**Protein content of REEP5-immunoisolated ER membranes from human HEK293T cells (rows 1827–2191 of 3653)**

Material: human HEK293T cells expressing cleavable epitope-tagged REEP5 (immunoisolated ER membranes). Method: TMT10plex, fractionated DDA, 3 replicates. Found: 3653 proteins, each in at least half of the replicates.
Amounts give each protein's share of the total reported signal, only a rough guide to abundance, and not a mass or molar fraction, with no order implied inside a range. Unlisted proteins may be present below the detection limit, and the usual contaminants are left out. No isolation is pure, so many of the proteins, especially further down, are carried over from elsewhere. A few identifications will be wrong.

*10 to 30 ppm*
ABCB6, ATP-binding cassette sub-family B member 6 [Q9NP58]
ABCC1, Multidrug resistance-associated protein 1 [P33527]
ACP2, Lysosomal acid phosphatase [P11117]
ACY1, Aminoacylase-1 [Q03154]
ADAMTS1, A disintegrin and metalloproteinase with thrombospondin motifs 1 [Q9UHI8]
ADCY6, Adenylate cyclase type 6 [O43306]
ADGRL2, Adhesion G protein-coupled receptor L2 [O95490]
ADPRS, ADP-ribosylhydrolase ARH3 [Q9NX46]
AFG2B, ATPase family gene 2 protein homolog B [Q9BVQ7]
AKAP11, A-kinase anchor protein 11 [Q9UKA4]
ALMS1, Centrosome-associated protein ALMS1 [Q8TCU4]
ANGEL1, Protein angel homolog 1 [Q9UNK9]
ANKRD28, Serine/threonine-protein phosphatase 6 regulatory ankyrin repeat subunit A [O15084]
ANKRD44, Serine/threonine-protein phosphatase 6 regulatory ankyrin repeat subunit B [Q8N8A2]
APIP, Methylthioribulose-1-phosphate dehydratase [Q96GX9]
ARHGAP1, Rho GTPase-activating protein 1 [Q07960]
ARHGAP18, Rho GTPase-activating protein 18 [Q8N392]
ARHGAP32, Rho GTPase-activating protein 32 [A7KAX9]
ARL8B, ADP-ribosylation factor-like protein 8B [Q9NVJ2]
ARMC1, Armadillo repeat-containing protein 1 [Q9NVT9]
AS3MT, Arsenite methyltransferase [Q9HBK9]
ASNSD1, Asparagine synthetase domain-containing protein 1 [Q9NWL6]
ATAD3C, ATPase family AAA domain-containing protein 3C [Q5T2N8]
ATP13A3, Polyamine-transporting ATPase 13A3 [Q9H7F0]
ATXN3, Ataxin-3 [P54252]
B4GALT1, Beta-1,4-galactosyltransferase 1 [P15291]
BACE1, Beta-secretase 1 [P56817]
BAG5, BAG family molecular chaperone regulator 5 [Q9UL15]
BAZ2A, Bromodomain adjacent to zinc finger domain protein 2A [Q9UIF9]
BBS2, BBSome complex member BBS2 [Q9BXC9]
BBX, HMG box transcription factor BBX [Q8WY36]
BET1L, BET1-like protein [Q9NYM9]
BLTP1, Bridge-like lipid transfer protein family member 1 [Q2LD37]
BLZF1, Golgin-45 [Q9H2G9]
C1orf43, Protein C1orf43 [Q9BWL3]
CADM1, Cell adhesion molecule 1 [Q9BY67]
CALCOCO2, Calcium-binding and coiled-coil domain-containing protein 2 [Q13137]
CBX1, Chromobox protein homolog 1 [P83916]
CCDC18, Coiled-coil domain-containing protein 18 [Q5T9S5]
CCDC51, Mitochondrial potassium channel [Q96ER9]
CCZ1B, Vacuolar fusion protein CCZ1 homolog B [P86790]
CD109, CD109 antigen [Q6YHK3]
CD276, CD276 antigen [Q5ZPR3]
CEP164, Centrosomal protein of 164 kDa [Q9UPV0]
CEP192, Centrosomal protein of 192 kDa [Q8TEP8]
CEP78, Centrosomal protein of 78 kDa [Q5JTW2]
CEP95, Centrosomal protein of 95 kDa [Q96GE4]
CERCAM, Inactive glycosyltransferase 25 family member 3 [Q5T4B2]
CHMP7, Charged multivesicular body protein 7 [Q8WUX9]
CHST3, Carbohydrate sulfotransferase 3 [Q7LGC8]
CLCN4, H(+)/Cl(-) exchange transporter 4 [P51793]
CLSTN3, Calsyntenin-3 [Q9BQT9]
CNN3, Calponin-3 [Q15417]
COG2, Conserved oligomeric Golgi complex subunit 2 [Q14746]
COG5, Conserved oligomeric Golgi complex subunit 5 [Q9UP83]
COPE, Coatomer subunit epsilon [O14579]
CPAP, Centrosomal P4.1-associated protein [Q9HC77]
CRAT, Carnitine O-acetyltransferase [P43155]
CREB1, Cyclic AMP-responsive element-binding protein 1 [P16220]
CRYZ, Quinone oxidoreductase [Q08257]
CSGALNACT2, Chondroitin sulfate N-acetylgalactosaminyltransferase 2 [Q8N6G5]
CUL2, Cullin-2 [Q13617]
CYBRD1, Plasma membrane ascorbate-dependent reductase CYBRD1 [Q53TN4]
CYCS, Cytochrome c [P99999]
CYP2J2, Cytochrome P450 2J2 [P51589]
DAAM1, Disheveled-associated activator of morphogenesis 1 [Q9Y4D1]
DCK, Deoxycytidine kinase [P27707]
DCTN5, Dynactin subunit 5 [Q9BTE1]
DCTN6, Dynactin subunit 6 [O00399]
DCUN1D4, DCN1-like protein 4 [Q92564]
DGAT1, Diacylglycerol O-acyltransferase 1 [O75907]
DHRS3, Short-chain dehydrogenase/reductase 3 [O75911]
DIPK2A, Divergent protein kinase domain 2A [Q8NDZ4]
DLG1, Disks large homolog 1 [Q12959]
DNAJC14, DnaJ homolog subfamily C member 14 [Q6Y2X3]
DNAJC17, DnaJ homolog subfamily C member 17 [Q9NVM6]
DNAJC30, DnaJ homolog subfamily C member 30, mitochondrial [Q96LL9]
DOCK9, Dedicator of cytokinesis protein 9 [Q9BZ29]
DPH6, Diphthine--ammonia ligase [Q7L8W6]
DPY19L4, Probable C-mannosyltransferase DPY19L4 [Q7Z388]
DSC2, Desmocollin-2 [Q02487]
DUSP11, RNA/RNP complex-1-interacting phosphatase [O75319]
ECI2, Enoyl-CoA delta isomerase 2 [O75521]
ECT2, Protein ECT2 [Q9H8V3]
EDEM1, ER degradation-enhancing alpha-mannosidase-like protein 1 [Q92611]
EIF2AK4, eIF-2-alpha kinase GCN2 [Q9P2K8]
EPB41L1, Band 4.1-like protein 1 [Q9H4G0]
EPHA2, Ephrin type-A receptor 2 [P29317]
EXOSC4, Exosome complex component RRP41 [Q9NPD3]
F11R, Junctional adhesion molecule A [Q9Y624]
FAM234B, Protein FAM234B [A2RU67]
FAR2, Fatty acyl-CoA reductase 2 [Q96K12]
FBXO28, F-box only protein 28 [Q9NVF7]
FECH, Ferrochelatase, mitochondrial [P22830]
FEM1B, Protein fem-1 homolog B [Q9UK73]
FLT4, Vascular endothelial growth factor receptor 3 [P35916]
FRG1, Protein FRG1 [Q14331]
GAA, Lysosomal alpha-glucosidase [P10253]
GALNT16, Polypeptide N-acetylgalactosaminyltransferase 16 [Q8N428]
GALNT6, Polypeptide N-acetylgalactosaminyltransferase 6 [Q8NCL4]
GDAP1, Ganglioside-induced differentiation-associated protein 1 [Q8TB36]
GEMIN6, Gem-associated protein 6 [Q8WXD5]
GFM2, Ribosome-releasing factor 2, mitochondrial [Q969S9]
GINM1, Glycoprotein integral membrane protein 1 [Q9NU53]
GLB1L2, Beta-galactosidase-1-like protein 2 [Q8IW92]
GLT8D1, Glycosyltransferase 8 domain-containing protein 1 [Q68CQ7]
GNB1L, Guanine nucleotide-binding protein subunit beta-like protein 1 [Q9BYB4]
GPC6, Glypican-6 [Q9Y625]
GPR108, Protein GPR108 [Q9NPR9]
GSTM3, Glutathione S-transferase Mu 3 [P21266]
GUCY1B1, Guanylate cyclase soluble subunit beta-1 [Q02153]
GULP1, PTB domain-containing engulfment adapter protein 1 [Q9UBP9]
GZF1, GDNF-inducible zinc finger protein 1 [Q9H116]
H3-7, Histone H3-7 [Q5TEC6]
HELZ2, 3'-5' exoribonuclease HELZ2 [Q9BYK8]
HIP1, Huntingtin-interacting protein 1 [O00291]
HMGCL, Hydroxymethylglutaryl-CoA lyase, mitochondrial [P35914]
HOOK3, Protein Hook homolog 3 [Q86VS8]
HOXD13, Homeobox protein Hox-D13 [P35453]
HSDL1, Inactive hydroxysteroid dehydrogenase-like protein 1 [Q3SXM5]
IFT172, Intraflagellar transport protein 172 homolog [Q9UG01]
IFT81, Intraflagellar transport protein 81 homolog [Q8WYA0]
IGSF8, Immunoglobulin superfamily member 8 [Q969P0]
IL6ST, Interleukin-6 receptor subunit beta [P40189]
IMP3, U3 small nucleolar ribonucleoprotein protein IMP3 [Q9NV31]
INF2, Inverted formin-2 [Q27J81]
INPPL1, Phosphatidylinositol 3,4,5-trisphosphate 5-phosphatase 2 [O15357]
INTS1, Integrator complex subunit 1 [Q8N201]
INTS4, Integrator complex subunit 4 [Q96HW7]
INTS7, Integrator complex subunit 7 [Q9NVH2]
INTS8, Integrator complex subunit 8 [Q75QN2]
IP6K1, Inositol hexakisphosphate kinase 1 [Q92551]
IRF3, Interferon regulatory factor 3 [Q14653]
ITPRIPL2, Inositol 1,4,5-trisphosphate receptor-interacting protein-like 2 [Q3MIP1]
KANK2, KN motif and ankyrin repeat domain-containing protein 2 [Q63ZY3]
KAT2A, Histone acetyltransferase KAT2A [Q92830]
KAT6A, Histone acetyltransferase KAT6A [Q92794]
KIAA1671, Uncharacterized protein KIAA1671 [Q9BY89]
KIF16B, Kinesin-like protein KIF16B [Q96L93]
KLHL12, Kelch-like protein 12 [Q53G59]
KMT2C, Histone-lysine N-methyltransferase 2C [Q8NEZ4]
KNSTRN, Small kinetochore-associated protein [Q9Y448]
KNTC1, Kinetochore-associated protein 1 [P50748]
LAMA1, Laminin subunit alpha-1 [P25391]
LAMTOR3, Ragulator complex protein LAMTOR3 [Q9UHA4]
LDLR, Low-density lipoprotein receptor [P01130]
LENG8, Leukocyte receptor cluster member 8 [Q96PV6]
LIN28B, Protein lin-28 homolog B [Q6ZN17]
LIPA, Lysosomal acid lipase/cholesteryl ester hydrolase [P38571]
LLGL1, Lethal(2) giant larvae protein homolog 1 [Q15334]
LMTK2, Serine/threonine-protein kinase LMTK2 [Q8IWU2]
LRCH3, DISP complex protein LRCH3 [Q96II8]
LRP2, Low-density lipoprotein receptor-related protein 2 [P98164]
LRP4, Low-density lipoprotein receptor-related protein 4 [O75096]
LRRC8A, Volume-regulated anion channel subunit LRRC8A [Q8IWT6]
LTBP1, Latent-transforming growth factor beta-binding protein 1 [Q14766]
MAP7D1, MAP7 domain-containing protein 1 [Q3KQU3]
MAP9, Microtubule-associated protein 9 [Q49MG5]
MCF2L, Guanine nucleotide exchange factor DBS [O15068]
MCRS1, Microspherule protein 1 [Q96EZ8]
MED14, Mediator of RNA polymerase II transcription subunit 14 [O60244]
MEGF8, Multiple epidermal growth factor-like domains protein 8 [Q7Z7M0]
MEPCE, 7SK snRNA methylphosphate capping enzyme [Q7L2J0]
MERTK, Tyrosine-protein kinase Mer [Q12866]
MET, Hepatocyte growth factor receptor [P08581]
MFSD14B, Hippocampus abundant transcript-like protein 1 [Q5SR56]
MGAT1, Alpha-1,3-mannosyl-glycoprotein 2-beta-N-acetylglucosaminyltransferase [P26572]
MGAT4B, Alpha-1,3-mannosyl-glycoprotein 4-beta-N-acetylglucosaminyltransferase B [Q9UQ53]
MIB1, E3 ubiquitin-protein ligase MIB1 [Q86YT6]
MIEF1, Mitochondrial dynamics protein MIEF1 [Q9NQG6]
MINK1, Misshapen-like kinase 1 [Q8N4C8]
MLF2, Myeloid leukemia factor 2 [Q15773]
MPI, Mannose-6-phosphate isomerase [P34949]
MRPL19, Large ribosomal subunit protein bL19m [P49406]
MRPL22, Large ribosomal subunit protein uL22m [Q9NWU5]
MRPS31, Small ribosomal subunit protein mS31 [Q92665]
MRPS7, Small ribosomal subunit protein uS7m [Q9Y2R9]
MSH3, DNA mismatch repair protein Msh3 [P20585]
MTIF2, Translation initiation factor IF-2, mitochondrial [P46199]
MTX2, Metaxin-2 [O75431]
NACC1, Nucleus accumbens-associated protein 1 [Q96RE7]
NAGLU, Alpha-N-acetylglucosaminidase [P54802]
NAPB, Beta-soluble NSF attachment protein [Q9H115]
NCK1, SH2/SH3 adapter protein NCK1 [P16333]
NDST1, Bifunctional heparan sulfate N-deacetylase/N-sulfotransferase 1 [P52848]
NFE2L1, Endoplasmic reticulum membrane sensor NFE2L1 [Q14494]
NFKB2, Nuclear factor NF-kappa-B p100 subunit [Q00653]
NFRKB, Nuclear factor related to kappa-B-binding protein [Q6P4R8]
NID2, Nidogen-2 [Q14112]
NIN, Ninein [Q8N4C6]
NIPA1, Magnesium transporter NIPA1 [Q7RTP0]
NISCH, Nischarin [Q9Y2I1]
NRBP1, Nuclear receptor-binding protein [Q9UHY1]
NRDE2, Nuclear exosome regulator NRDE2 [Q9H7Z3]
NUF2, Kinetochore protein Nuf2 [Q9BZD4]
NUP42, Nucleoporin NUP42 [O15504]
NUP54, Nucleoporin p54 [Q7Z3B4]
PAFAH1B2, Platelet-activating factor acetylhydrolase IB subunit alpha2 [P68402]
PAK1, Serine/threonine-protein kinase PAK 1 [Q13153]
PARD6B, Partitioning defective 6 homolog beta [Q9BYG5]
PBK, Lymphokine-activated killer T-cell-originated protein kinase [Q96KB5]
PCDH9, Protocadherin-9 [Q9HC56]
PCNX3, Pecanex-like protein 3 [Q9H6A9]
PCYOX1L, Prenylcysteine oxidase 1-like [Q8NBM8]
PDE4DIP, Myomegalin [Q5VU43]
PDE8A, High affinity cAMP-specific and IBMX-insensitive 3',5'-cyclic phosphodiesterase 8A [O60658]
PDF, Peptide deformylase, mitochondrial [Q9HBH1]
PEF1, Peflin [Q9UBV8]
PGAM5, Serine/threonine-protein phosphatase PGAM5, mitochondrial [Q96HS1]
PHKB, Phosphorylase b kinase regulatory subunit beta [Q93100]
PIK3R1, Phosphatidylinositol 3-kinase regulatory subunit alpha [P27986]
PIN4, Peptidyl-prolyl cis-trans isomerase NIMA-interacting 4 [Q9Y237]
PIP4K2A, Phosphatidylinositol 5-phosphate 4-kinase type-2 alpha [P48426]
PIP5K1A, Phosphatidylinositol 4-phosphate 5-kinase type-1 alpha [Q99755]
PLAT, Tissue-type plasminogen activator [P00750]
PNMA8A, Paraneoplastic antigen-like protein 8A [Q86V59]
PNO1, RNA-binding protein PNO1 [Q9NRX1]
POLD3, DNA polymerase delta subunit 3 [Q15054]
PPIL3, Peptidyl-prolyl cis-trans isomerase-like 3 [Q9H2H8]
PPP1R12C, Protein phosphatase 1 regulatory subunit 12C [Q9BZL4]
PPP1R21, Protein phosphatase 1 regulatory subunit 21 [Q6ZMI0]
PPP1R3F, Protein phosphatase 1 regulatory subunit 3F [Q6ZSY5]
PPP2R5C, Serine/threonine-protein phosphatase 2A 56 kDa regulatory subunit gamma isoform [Q13362]
PRKD1, Serine/threonine-protein kinase D1 [Q15139]
PRKD2, Serine/threonine-protein kinase D2 [Q9BZL6]
PSD3, PH and SEC7 domain-containing protein 3 [Q9NYI0]
PSEN2, Presenilin-2 [P49810]
PSMG3, Proteasome assembly chaperone 3 [Q9BT73]
PTPA, Serine/threonine-protein phosphatase 2A activator [Q15257]
PTPRK, Receptor-type tyrosine-protein phosphatase kappa [Q15262]
QKI, KH domain-containing RNA-binding protein QKI [Q96PU8]
RAB20, Ras-related protein Rab-20 [Q9NX57]
RABGEF1, Rab5 GDP/GTP exchange factor [Q9UJ41]
RAC3, Ras-related C3 botulinum toxin substrate 3 [P60763]
RAD54L2, Helicase ARIP4 [Q9Y4B4]
RALGAPB, Ral GTPase-activating protein subunit beta [Q86X10]
RANBP9, Ran-binding protein 9 [Q96S59]
RBM15B, Putative RNA-binding protein 15B [Q8NDT2]
RCE1, CAAX prenyl protease 2 [Q9Y256]
RHBDD2, Rhomboid domain-containing protein 2 [Q6NTF9]
RIC8B, Chaperone Ric-8B [Q9NVN3]
RMC1, Regulator of MON1-CCZ1 complex [Q96DM3]
RMND1, Required for meiotic nuclear division protein 1 homolog [Q9NWS8]
RNF130, E3 ubiquitin-protein ligase RNF130 [Q86XS8]
RNF214, RING finger protein 214 [Q8ND24]
RPTOR, Regulatory-associated protein of mTOR [Q8N122]
RRM2, Ribonucleoside-diphosphate reductase subunit M2 [P31350]
RSU1, Ras suppressor protein 1 [Q15404]
RWDD1, RWD domain-containing protein 1 [Q9H446]
SAYSD1, SAYSvFN domain-containing protein 1 [Q9NPB0]
SCAMP2, Secretory carrier-associated membrane protein 2 [O15127]
SCARB1, Scavenger receptor class B member 1 [Q8WTV0]
SCYL1, N-terminal kinase-like protein [Q96KG9]
SDK2, Protein sidekick-2 [Q58EX2]
SEC13, Protein SEC13 homolog [P55735]
SEMA3D, Semaphorin-3D [O95025]
SEMA3E, Semaphorin-3E [O15041]
SEMA7A, Semaphorin-7A [O75326]
SERPINB1, Leukocyte elastase inhibitor [P30740]
SGCB, Beta-sarcoglycan [Q16585]
SGTB, Small glutamine-rich tetratricopeptide repeat-containing protein beta [Q96EQ0]
SIKE1, Suppressor of IKBKE 1 [Q9BRV8]
SLC19A1, Reduced folate transporter [P41440]
SLC1A3, Excitatory amino acid transporter 1 [P43003]
SLC26A11, Sodium-independent sulfate anion transporter [Q86WA9]
SLC27A3, Long-chain fatty acid transport protein 3 [Q5K4L6]
SLC27A6, Long-chain fatty acid transport protein 6 [Q9Y2P4]
SLC35B2, Adenosine 3'-phospho 5'-phosphosulfate transporter 1 [Q8TB61]
SLC38A10, Solute carrier family 38 member 10 [Q9HBR0]
SLC38A2, Sodium-coupled neutral amino acid symporter 2 [Q96QD8]
SLC39A7, Zinc transporter SLC39A7 [Q92504]
SLC7A6, Y+L amino acid transporter 2 [Q92536]
SLC9A6, Sodium/hydrogen exchanger 6 [Q92581]
SLC9A8, Sodium/hydrogen exchanger 8 [Q9Y2E8]
SLIT2, Slit homolog 2 protein [O94813]
SMAP1, Stromal membrane-associated protein 1 [Q8IYB5]
SMAP2, Stromal membrane-associated protein 2 [Q8WU79]
SMC5, Structural maintenance of chromosomes protein 5 [Q8IY18]
SORT1, Sortilin [Q99523]
SPARC, SPARC [P09486]
SPAST, Spastin [Q9UBP0]
SPECC1, Cytospin-B [Q5M775]
SPON1, Spondin-1 [Q9HCB6]
SPRYD4, SPRY domain-containing protein 4 [Q8WW59]
SPRYD7, SPRY domain-containing protein 7 [Q5W111]
SQSTM1, Sequestosome-1 [Q13501]
SSX2IP, Afadin- and alpha-actinin-binding protein [Q9Y2D8]
STARD3NL, STARD3 N-terminal-like protein [O95772]
STX17, Syntaxin-17 [P56962]
SYNJ1, Synaptojanin-1 [O43426]
TARBP1, tRNA (guanosine(18)-2'-O)-methyltransferase TARBP1 [Q13395]
TARBP2, RISC-loading complex subunit TARBP2 [Q15633]
TASOR2, Protein TASOR 2 [Q5VWN6]
TBC1D2B, TBC1 domain family member 2B [Q9UPU7]
TBC1D31, TBC1 domain family member 31 [Q96DN5]
TBCD, Tubulin-specific chaperone D [Q9BTW9]
TBK1, Serine/threonine-protein kinase TBK1 [Q9UHD2]
TCTN2, Tectonic-2 [Q96GX1]
TDRKH, Tudor and KH domain-containing protein [Q9Y2W6]
THOC3, THO complex subunit 3 [Q96J01]
THUMPD3, tRNA (guanine(6)-N(2))-methyltransferase THUMP3 [Q9BV44]
TIMMDC1, Complex I assembly factor TIMMDC1, mitochondrial [Q9NPL8]
TMA16, Translation machinery-associated protein 16 [Q96EY4]
TMEM106B, Transmembrane protein 106B [Q9NUM4]
TMEM132A, Transmembrane protein 132A [Q24JP5]
TMEM230, Transmembrane protein 230 [Q96A57]
TMEM63A, Mechanosensitive cation channel TMEM63A [O94886]
TMEM68, DGAT1/2-independent enzyme synthesizing storage lipids [Q96MH6]
TMEM94, Transmembrane protein 94 [Q12767]
TMEM9B, Transmembrane protein 9B [Q9NQ34]
TMOD1, Tropomodulin-1 [P28289]
TNIK, TRAF2 and NCK-interacting protein kinase [Q9UKE5]
TNIP2, TNFAIP3-interacting protein 2 [Q8NFZ5]
TNPO3, Transportin-3 [Q9Y5L0]
TOMM5, Mitochondrial import receptor subunit TOM5 homolog [Q8N4H5]
TONSL, Tonsoku-like protein [Q96HA7]
TOR2A, Torsin-2A [Q5JU69]
TRAF2, TNF receptor-associated factor 2 [Q12933]
TRIM4, E3 ubiquitin-protein ligase TRIM4 [Q9C037]
TRIO, Triple functional domain protein [O75962]
TRPM7, Transient receptor potential cation channel subfamily M member 7 [Q96QT4]
TSC2, Tuberin [P49815]
TSPAN31, Tetraspanin-31 [Q12999]
TTC14, Tetratricopeptide repeat protein 14 [Q96N46]
TTC33, Tetratricopeptide repeat protein 33 [Q6PID6]
TTK, Dual specificity protein kinase TTK [P33981]
TTL, Tubulin--tyrosine ligase [Q8NG68]
TTYH3, Protein tweety homolog 3 [Q9C0H2]
TUBGCP6, Gamma-tubulin complex component 6 [Q96RT7]
UBE2E2, Ubiquitin-conjugating enzyme E2 E2 [Q96LR5]
UBE2E3, Ubiquitin-conjugating enzyme E2 E3 [Q969T4]
UBE2Q1, Ubiquitin-conjugating enzyme E2 Q1 [Q7Z7E8]
UBE2Z, Ubiquitin-conjugating enzyme E2 Z [Q9H832]
UBE4B, Ubiquitin conjugation factor E4 B [O95155]
UBL4A, Ubiquitin-like protein 4A [P11441]
UBN2, Ubinuclein-2 [Q6ZU65]
UGP2, UTP--glucose-1-phosphate uridylyltransferase [Q16851]
UNC5C, Netrin receptor UNC5C [O95185]
USP32, Ubiquitin carboxyl-terminal hydrolase 32 [Q8NFA0]
USP48, Ubiquitin carboxyl-terminal hydrolase 48 [Q86UV5]
USP8, Ubiquitin carboxyl-terminal hydrolase 8 [P40818]
VIPAS39, Spermatogenesis-defective protein 39 homolog [Q9H9C1]
VPS11, Vacuolar protein sorting-associated protein 11 homolog [Q9H270]
VPS33A, Vacuolar protein sorting-associated protein 33A [Q96AX1]
VTI1B, Vesicle transport through interaction with t-SNAREs homolog 1B [Q9UEU0]
WBP2, WW domain-binding protein 2 [Q969T9]
WDR46, WD repeat-containing protein 46 [O15213]
WWP1, NEDD4-like E3 ubiquitin-protein ligase WWP1 [Q9H0M0]
XPO6, Exportin-6 [Q96QU8]
YEATS2, YEATS domain-containing protein 2 [Q9ULM3]
YTHDF3, YTH domain-containing family protein 3 [Q7Z739]
ZBED4, Zinc finger BED domain-containing protein 4 [O75132]
ZBTB21, Zinc finger and BTB domain-containing protein 21 [Q9ULJ3]
ZDHHC5, Palmitoyltransferase ZDHHC5 [Q9C0B5]
ZFC3H1, Zinc finger C3H1 domain-containing protein [O60293]
ZFYVE19, Abscission/NoCut checkpoint regulator [Q96K21]
ZNF267, Zinc finger protein 267 [Q14586]
ZNF286A, Zinc finger protein 286A [Q9HBT8]
ZNF318, Zinc finger protein 318 [Q5VUA4]
ZNF445, Zinc finger protein 445 [P59923]
ZNF48, Zinc finger protein 48 [Q96MX3]
ZNF507, Zinc finger protein 507 [Q8TCN5]
ZNF845, Zinc finger protein 845 [Q96IR2]
ZNF92, Zinc finger protein 92 [Q03936]
ZYG11B, Protein zyg-11 homolog B [Q9C0D3]